Escherichia coli proteins captured by cstA promoter DNA versus cstA coding-sequence DNA

CstA is a proton-coupled pyruvate transporter of Escherichia coli whose gene is switched on mainly as cells enter stationary phase, with cAMP-CRP as a known activator. To find other regulators, a biotinylated fragment spanning the 300 bp upstream of cstA was fixed to streptavidin beads and incubated with whole-cell extracts of strain MG1655 grown in LB medium. A same-length fragment from inside the cstA coding sequence served as a control bait for non-specific DNA binding. Extracts were taken at three points along the growth curve and treated as replicates.

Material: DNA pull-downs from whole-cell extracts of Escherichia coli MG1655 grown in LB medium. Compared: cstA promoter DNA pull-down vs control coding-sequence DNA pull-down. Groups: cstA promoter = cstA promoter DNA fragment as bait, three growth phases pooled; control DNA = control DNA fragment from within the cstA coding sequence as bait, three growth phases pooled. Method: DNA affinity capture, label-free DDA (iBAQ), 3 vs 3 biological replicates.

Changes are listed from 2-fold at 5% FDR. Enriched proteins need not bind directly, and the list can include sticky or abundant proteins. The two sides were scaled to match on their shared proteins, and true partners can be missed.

Of 94 proteins compared, 2 were enriched.

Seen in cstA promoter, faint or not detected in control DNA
gene	accession	replicates detected
deoR	P0ACK5	3/3
ygbI	P52598	3/3

DeoR, the deoxyribose operon repressor, and the uncharacterized YgbI, both enriched on the promoter bait, are helix-turn-helix DNA-binding transcriptional regulators. Each was detected only with the promoter fragment. Because the replicates come from different growth phases, a factor that binds the promoter at just one stage could fail to stand out.